Title: Serum metabolites after a 16 h fast versus the fed state in wild-type male mice

Serum from 15-month-old male wild-type mice was compared after an overnight 16 h fast and in the fed state. An overnight fast depletes liver glycogen and shifts metabolism toward fat breakdown and ketone body production.

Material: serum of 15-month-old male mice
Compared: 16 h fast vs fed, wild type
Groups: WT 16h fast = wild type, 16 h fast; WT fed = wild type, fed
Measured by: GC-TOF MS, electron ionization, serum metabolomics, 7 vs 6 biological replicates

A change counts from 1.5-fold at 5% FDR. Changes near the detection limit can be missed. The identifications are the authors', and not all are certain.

Of 129 compounds compared, 16 were higher and 11 lower in “WT 16h fast” than in “WT fed”.

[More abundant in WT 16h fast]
Compound	Factor	Replicates agreeing
3-Hydroxybutyric acid	12x	7/7
p-Tolyl glucuronide	10x	7/7
N-Acetylglycine	4.6x	6/7
Mannose	3.1x	6/7
2-Hydroxybutyric acid	3x	7/7
Oleic acid	2.8x	6/7
Linoleic acid	2.7x	6/7
Creatinine	2.5x	7/7
Oxalic acid	2.4x	7/7
2,3-Dihydroxybutanoic acid	2x	7/7
Thymidine	1.9x	7/7
Fucose	1.8x	6/7
Taurine	1.7x	7/7
Threonic acid	1.7x	7/7
2-Ketoisocaproic acid	1.7x	7/7
Phosphate	1.5x	7/7

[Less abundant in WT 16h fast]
Compound	Factor	Replicates agreeing
Pinitol	7.9x	7/7
Glycerol 3-galactoside	7.6x	6/7
Hydrocinnamic acid	5.8x	7/7
Hippuric acid	5.2x	7/7
Gluconic acid	4.5x	7/7
Proline	3.1x	7/7
Xylose	2.3x	7/7
Ornithine	2.1x	7/7
Tyrosine	2.1x	7/7
Arabitol	1.8x	6/7
Tryptophan	1.7x	7/7

3-Hydroxybutyrate, the main circulating ketone body, shows the largest rise, alongside free oleic and linoleic acid released by lipolysis. Plant-derived dietary compounds such as pinitol and glycerol 3-galactoside fall steeply once chow is no longer eaten. Hippuric acid and hydrocinnamic acid, which depend on gut microbial breakdown of dietary phenolics, also fall.